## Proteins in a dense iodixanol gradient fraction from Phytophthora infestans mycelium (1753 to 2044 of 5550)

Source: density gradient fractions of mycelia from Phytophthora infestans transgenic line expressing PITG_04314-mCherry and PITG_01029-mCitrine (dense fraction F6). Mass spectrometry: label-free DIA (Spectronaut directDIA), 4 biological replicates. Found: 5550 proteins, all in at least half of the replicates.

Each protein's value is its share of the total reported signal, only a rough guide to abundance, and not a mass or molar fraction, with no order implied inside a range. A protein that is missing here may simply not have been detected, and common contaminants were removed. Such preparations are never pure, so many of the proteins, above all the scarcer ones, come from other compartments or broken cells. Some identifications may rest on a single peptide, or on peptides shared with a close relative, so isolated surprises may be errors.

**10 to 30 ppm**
PITG_00070 (conserved hypothetical protein); PITG_00184 (conserved hypothetical protein); PITG_00226 (kinesin-like protein); PITG_00252 (conserved hypothetical protein); PITG_00262 (nuclear pore complex protein Nup93-like protein); PITG_00284 (phospholipase D, Pi-PXTM-PLD); PITG_00390 (conserved hypothetical protein); PITG_00437 (conserved hypothetical protein); PITG_00503 (Rab32 family GTPase, putative); PITG_00561 (ubiquinone biosynthesis protein COQ9); PITG_00626 (conserved hypothetical protein); PITG_00676 (transcription factor); PITG_00680 (conserved hypothetical protein); PITG_00687 (serine protease family S09X, putative); PITG_00705 (conserved hypothetical protein); PITG_00770 (conserved hypothetical protein).
PITG_00783 (peptidyl-prolyl cis-trans isomerase 10); PITG_00845 (3'5'-cyclic nucleotide phosphodiesterase, putative); PITG_00857 (conserved hypothetical protein); PITG_00899 (prefoldin subunit 3, putative); PITG_00931 (conserved hypothetical protein); PITG_00966 (condensin-2 complex subunit D3, putative); PITG_01065 (folylpolyglutamate synthase, putative); PITG_01119 (conserved hypothetical protein); PITG_01195 (aspartate aminotransferase, putative); PITG_01203 (mitogen-activated protein kinase, putative); PITG_01217 (transmembrane protein, putative); PITG_01225 (conserved hypothetical protein); PITG_01325 (myosin-like protein); PITG_01361 (conserved hypothetical protein); PITG_01691 (phosphatidylinositol-3,4,5-trisphosphate 3-phosphatase, putative); PITG_01741 (conserved hypothetical protein).
PITG_01761 (proline oxidase, putative); PITG_01897 (histone deacetylase, putative); PITG_01924 (twinfilin-like protein); PITG_01953 (serine/threonine-protein phosphatase, putative); PITG_01985 (iron/zinc purple acid phosphatase-like protein); PITG_02002 (enhancer of mRNA-decapping protein, putative); PITG_02145 (conserved hypothetical protein); PITG_02193 (conserved hypothetical protein); PITG_02252 (conserved hypothetical protein); PITG_02283 (conserved hypothetical protein); PITG_02293 (conserved hypothetical protein); PITG_02439 (conserved hypothetical protein); PITG_02566 (condensin-2 complex subunit G2, putative); PITG_02598 (conserved hypothetical protein); PITG_02628 (conserved hypothetical protein); PITG_02634 (conserved hypothetical protein).
PITG_02684 (peptidyl-tRNA hydrolase, putative); PITG_02733 (conserved hypothetical protein); PITG_02787 (conserved hypothetical protein); PITG_02806 (conserved hypothetical protein); PITG_02850 (conserved hypothetical protein); PITG_02858 (L-allo-threonine aldolase); PITG_02976 (conserved hypothetical protein); PITG_03033 (conserved hypothetical protein); PITG_03049 (cAMP-dependent protein kinase catalytic subunit, putative); PITG_03118 (mRNA decapping enzyme); PITG_03347 (ribonucleoside-diphosphate reductase small chain); PITG_03376 (endomembrane protein 70-like protein, putative); PITG_03388 (lectin, putative); PITG_03445 (Holliday junction ATP-dependent DNA helicase ruvB); PITG_03462 (cysteine protease family C26, putative); PITG_03473 (callose synthase, putative).
PITG_03492 (exportin-2-like protein); PITG_03532 (conserved hypothetical protein); PITG_03604 (conserved hypothetical protein); PITG_03644 (Rab8 family GTPase, putative); PITG_03651 (phospholipase D, Pi-PXPH-PLD); PITG_03703 (conserved hypothetical protein); PITG_03763 (pre-mRNA-splicing factor SF2-like protein); PITG_03879 (conserved hypothetical protein); PITG_03882 (histone H2A type 1); PITG_03919 (ribokinase, putative); PITG_03934 (protein kinase, putative); PITG_04078 (Rab5 family GTPase, putative); PITG_04242 (phosphatase PTC7 family protein); PITG_04395 (pre-mRNA-processing protein, putative); PITG_04545 (conserved hypothetical protein); PITG_04591 (protein kinase).
PITG_04628 (conserved hypothetical protein); PITG_04698 (arginine biosynthesis bifunctional protein argJ, putative); PITG_04812 (crinkler (CRN) family protein, putative); PITG_04831 (regulator of chromosome condensation (RCC1)-like protein); PITG_04837 (NADPH:adrenodoxin oxidoreductase, putative); PITG_04875 (xaa-Pro aminopeptidase, putative); PITG_05186 (Ufm1-specific protease, putative); PITG_05196 (2-nitropropane dioxygenase, putative); PITG_05250 (tRNA (adenine-N(1)-)-methyltransferase catalytic subunit, putative); PITG_05356 (maleylacetoacetate isomerase); PITG_05408 (transmembrane protein, putative); PITG_05479 (ubiquitin-activating enzyme (E1), putative); PITG_05480 (conserved hypothetical protein); PITG_05508 (polycomb protein, putative); PITG_05553 (D-lactate dehydrogenase, putative); PITG_05649 (glutamyl-tRNA synthetase, putative).
PITG_05672 (conserved hypothetical protein); PITG_05760 (conserved hypothetical protein); PITG_05822 (conserved hypothetical protein); PITG_05867 (sister chromatid cohesion protein DCC1, putative); PITG_06001 (ATP-binding Cassette (ABC) superfamily); PITG_06016 (glucokinase, putative); PITG_06075 (conserved hypothetical protein); PITG_06205 (ATP-binding Cassette (ABC) Superfamily); PITG_06257 (conserved hypothetical protein); PITG_06272 (conserved hypothetical protein); PITG_06325 (conserved hypothetical protein); PITG_06390 (conserved hypothetical protein); PITG_06423 (conserved hypothetical protein); PITG_06437 (enoyl-CoA hydratase/isomerase family, putative); PITG_06539 (conserved hypothetical protein); PITG_06602 (conserved hypothetical protein).
PITG_06608 (ubiquitin-conjugating enzyme E2, putative); PITG_06660 (peroxisome biogenesis factor, putative); PITG_06708 (cyclin-dependent kinase, putative); PITG_06732 (acyl-CoA dehydrogenase, putative); PITG_06759 (conserved hypothetical protein); PITG_06780 (conserved hypothetical protein); PITG_06941 (conserved hypothetical protein); PITG_06950 (histone H3.3); PITG_07027 (isocitrate lyase); PITG_07093 (conserved hypothetical protein); PITG_07174 (ribonuclease P protein subunit p30, putative); PITG_07192 (conserved hypothetical protein); PITG_07232 (conserved hypothetical protein); PITG_07282 (WD domain-containing protein); PITG_07283 (threonine dehydratase catabolic, putative); PITG_07321 (conserved hypothetical protein).
PITG_07349 (gamma-glutamyl hydrolase, putative); PITG_07707 (conserved hypothetical protein); PITG_07745 (conserved hypothetical protein); PITG_07809 (casein kinase I, putative); PITG_07827 (conserved hypothetical protein); PITG_07874 (DNA topoisomerase 2); PITG_07916 (protein kinase, putative); PITG_07967 (protein kinase, putative); PITG_07991 (glutamate-cysteine ligase catalytic subunit, putative); PITG_08025 (HECT E3 ubiquitin ligase, putative); PITG_08087 (RNA polymerase II-associated protein 1, putative); PITG_08186 (conserved hypothetical protein); PITG_08205 (methionyl-tRNA formyltransferase, putative); PITG_08237 (histone deacetylase, putative); PITG_08314 (ATP-binding Cassette (ABC) Superfamily); PITG_08403 (conserved hypothetical protein).
PITG_08514 (conserved hypothetical protein); PITG_08548 (conserved hypothetical protein); PITG_08607 (conserved hypothetical protein); PITG_08681 (elongation factor G, mitochondrial precursor); PITG_08688 (conserved hypothetical protein); PITG_08698 (Rab9 effector protein, putative); PITG_08711 (hsp90-like protein); PITG_08808 (calcyphosin-like protein); PITG_08827 (VAC14 family protein); PITG_09015 (NADH ubiquinone oxidoreductase, putative); PITG_09139 (conserved hypothetical protein); PITG_09234 (cysteinyl-tRNA synthetase, putative); PITG_09278 (conserved hypothetical protein); PITG_09306 (conserved hypothetical protein); PITG_09360 (conserved hypothetical protein); PITG_09419 (gamma-soluble NSF attachment protein, putative).
PITG_09434 (conserved hypothetical protein); PITG_09439 (conserved hypothetical protein); PITG_09445 (conserved hypothetical protein); PITG_09482 (conserved hypothetical protein); PITG_09524 (conserved hypothetical protein); PITG_09527 (transmembrane protein, putative); PITG_09604 (conserved hypothetical protein); PITG_09698 (histidine biosynthesis trifunctional protein, putative); PITG_09722 (thioredoxin H-type); PITG_09728 (exosome complex exonuclease RRP4); PITG_09744 (CUG-BP- and ETR-3-like factor, putative); PITG_09783 (conserved hypothetical protein); PITG_09829 (conserved hypothetical protein); PITG_09872 (cell 5A endo-1,4-betaglucanase); PITG_09964 (cellulose synthase 2); PITG_10052 (choline/Carnitine O-acyltransferase, putative).
PITG_10195 (acyl-CoA desaturase); PITG_10289 (DNA-dependent RNA polymerase, putative); PITG_10369 (Mitochondrial Protein Translocase (MPT) Family); PITG_10635 (conserved hypothetical protein); PITG_10735 (conserved hypothetical protein); PITG_10845 (conserved hypothetical protein); PITG_10952 (conserved hypothetical protein); PITG_11087 (conserved hypothetical protein); PITG_11090 (conserved hypothetical protein); PITG_11100 (conserved hypothetical protein); PITG_11117 (conserved hypothetical protein); PITG_11119 (conserved hypothetical protein); PITG_11171 (conserved hypothetical protein); PITG_11193 (conserved hypothetical protein); PITG_11405 (conserved hypothetical protein); PITG_11406 (conserved hypothetical protein).
PITG_11468 (peptide deformylase, putative); PITG_11497 (transcriptional regulator ATRX); PITG_11565 (conserved hypothetical protein); PITG_11605 (aldehyde dehydrogenase, putative); PITG_11726 (ras family GTPase, putative); PITG_11812 (DNA replication licensing factor Mcm2, putative); PITG_11926 (glu/Leu/Phe/Val dehydrogenase family, putative); PITG_12183 (double stranded RNA binding, putative); PITG_12326 (phosphatidyl inositol kinase (PIK-A)); PITG_12349 (conserved hypothetical protein); PITG_12684; PITG_12757 (alpha-ketoglutarate-dependent sulfonate dioxygenase, putative); PITG_12825 (GTP-binding protein Parf); PITG_13158 (double-strand break repair protein, putative); PITG_13176 (diaminopimelate decarboxylase, putative); PITG_13302 (calcineurin-like phosphoesterase).
PITG_13416 (ubiquinone biosynthesis protein COQ4); PITG_13575 (ATP-binding Cassette (ABC) Superfamily); PITG_13829 (conserved hypothetical protein); PITG_14025 (conserved hypothetical protein); PITG_14066 (CUG-BP- and ETR-3-like factor, putative); PITG_14357 (dimeric dihydrodiol dehydrogenase, putative); PITG_14380 (lon protease, putative); PITG_14492 (NmrA-like family protein, putative); PITG_14558 (conserved hypothetical protein); PITG_14610 (conserved hypothetical protein); PITG_14887 (conserved hypothetical protein); PITG_14910 (conserved hypothetical protein); PITG_14912 (60S ribosome subunit biogenesis protein NIP7); PITG_14917 (thioredoxin-like protein); PITG_15216 (S-phase kinase-associated protein 1A); PITG_15252 (conserved hypothetical protein).
PITG_15281 (cell differentiation protein rcd1); PITG_15288 (conserved hypothetical protein); PITG_15466 (serine protease family S33, putative); PITG_15525 (Rab21/Rab5 family GTPase, putative); PITG_15529 (exosome complex exonuclease RRP45-like protein); PITG_15531 (glutathione S-transferase, putative); PITG_15694 (dihydroorotase); PITG_15739 (protein MYG1); PITG_15761 (conserved hypothetical protein); PITG_15929 (paladin-like protein); PITG_15998 (phospholipase A-2-activating protein, putative); PITG_16021 (conserved hypothetical protein); PITG_16024 (riboflavin synthase subunit alpha, putative); PITG_16131 (conserved hypothetical protein); PITG_16275 (secreted RxLR effector peptide protein, putative); PITG_16530 (aspartyl-tRNA synthetase, putative).
PITG_16740 (conserved hypothetical protein); PITG_16799 (inositol-3,4-bisphosphate 4-phosphatase, putative); PITG_16806 (conserved hypothetical protein); PITG_16809 (conserved hypothetical protein); PITG_16818 (conserved hypothetical protein); PITG_16833 (conserved hypothetical protein); PITG_16899 (conserved hypothetical protein); PITG_16904 (protein kinase, putative); PITG_17007 (cellulose synthase catalytic subunit); PITG_17157 (conserved hypothetical protein); PITG_17243 (conserved hypothetical protein); PITG_17244 (zinc finger CDGSH domain-containing protein 1); PITG_17282 (conserved hypothetical protein); PITG_17312 (SUMO-activating enzyme (SAE), putative); PITG_17360 (12-oxophytodienoate reductase, putative); PITG_17531 (crinkler (CRN) family protein, putative).
PITG_17608 (spermine synthase, putative); PITG_17632 (conserved hypothetical protein); PITG_17683 (conserved hypothetical protein); PITG_17717 (nuclear migration protein nudC, putative); PITG_17745 (inositol hexakisphosphate and diphosphoinositol-pentakisphosphate kinase, putative); PITG_17785 (hypothetical protein); PITG_17978 (conserved hypothetical protein); PITG_17995 (conserved hypothetical protein); PITG_18305 (conserved hypothetical protein); PITG_18317 (phospholipid hydroperoxide glutathione peroxidase, putative); PITG_18602 (conserved hypothetical protein); PITG_18725 (conserved hypothetical protein); PITG_18727 (DNA-directed RNA polymerase II subunit J); PITG_18891 (uracil-DNA glycosylase); PITG_18975 (conserved hypothetical protein); PITG_18991 (conserved hypothetical protein).
PITG_19055 (conserved hypothetical protein); PITG_19063 (hypothetical protein); PITG_19235 (serine/threonine protein kinase); PITG_19668 (conserved hypothetical protein); PITG_19767 (ATP-dependent Clp protease proteolytic subunit, putative); PITG_19813 (conserved hypothetical protein); PITG_19851 (myb-like DNA-binding protein, putative); PITG_19877 (guanylate-binding protein, putative); PITG_20055 (ATP-binding Cassette (ABC) Superfamily); PITG_20102 (conserved hypothetical protein); PITG_20197 (histone acetyltransferase, putative); PITG_20274 (conserved hypothetical protein); PITG_20377 (tRNA pseudouridine synthase); PITG_20378 (conserved hypothetical protein); PITG_20755 (conserved hypothetical protein); PITG_20928 (condensin complex subunit, putative).
PITG_21602 (pro-apoptotic serine protease nma111-like protein); PITG_21827 (Rab11 family GTPase, putative); PITG_22958 (conserved hypothetical protein); PITG_23065 (general transcription factor IIH subunit, putative).